# NCU08022 (Poly(A) polymerase) in Neurospora crassa

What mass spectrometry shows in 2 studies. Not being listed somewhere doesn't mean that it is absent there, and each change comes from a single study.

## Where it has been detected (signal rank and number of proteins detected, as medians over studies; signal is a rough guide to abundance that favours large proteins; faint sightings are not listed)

conidia; rank 1300 of 3600 (1 study)
mycelium; rank 1500 of 3600 (1 study)
cultured cells; rank 1800 of 3600 (1 study)